Mycolicibacterium smegmatis Ferric iron-binding periplasmic protein of ABC transporter (MSMEG_3636)

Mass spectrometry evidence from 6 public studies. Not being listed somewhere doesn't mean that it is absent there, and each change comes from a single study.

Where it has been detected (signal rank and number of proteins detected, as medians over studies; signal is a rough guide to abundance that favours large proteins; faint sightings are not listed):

cultured cells  #1200 of 3200 (6 studies, 500 to 2200)

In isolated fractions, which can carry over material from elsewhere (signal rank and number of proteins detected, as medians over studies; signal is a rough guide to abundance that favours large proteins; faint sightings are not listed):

cultured cells, ribosomes  #830 of 3100 (1 study)

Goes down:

Mycolicibacterium smegmatis MC2 155 cultures grown in 7H9 medium; heat shock 45 °C for 3 h vs 37 °C, wild type: 14x (n=3)